**ywhae1, 14-3-3 protein epsilon in Danio rerio**

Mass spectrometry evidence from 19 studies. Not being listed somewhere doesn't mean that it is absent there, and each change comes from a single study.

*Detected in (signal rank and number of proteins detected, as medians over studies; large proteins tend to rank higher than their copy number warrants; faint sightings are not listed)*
* endothelial cells — #22 of 2000 (1 study)
* atrium — #110 of 5300 (1 study)
* ventricle — #150 of 5000 (1 study)
* eye — #140 of 1700 (2 studies, 85 to 200)
* larval trunk — #290 of 5700 (1 study)
* PAC2 cells — #330 of 6400 (1 study)
* tectum and habenula — #140 of 720 (1 study)
* embryo — #210 of 1500 (3 studies, 110 to 510)
* heart atrium — #200 of 830 (1 study)
* heart — #240 of 1200 (1 study)
* testis — #260 of 1100 (1 study)
* larva — #290 of 1300 (1 study)
* telencephalon — #220 of 700 (1 study)
* medulla oblongata — #220 of 580 (1 study)
* heart ventricle — #250 of 440 (1 study)
* liver — #1100 of 5200 (1 study)
* sperm — #1100 of 4700 (1 study)

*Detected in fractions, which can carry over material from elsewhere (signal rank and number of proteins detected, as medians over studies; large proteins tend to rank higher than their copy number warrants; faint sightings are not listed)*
* retina photoreceptors, outer segments — #67 of 1000 (1 study)
* brain, myelin — #120 of 480 (1 study)
* lens, cortex — #290 of 1600 (1 study)
* lens, nucleus — #360 of 1500 (1 study)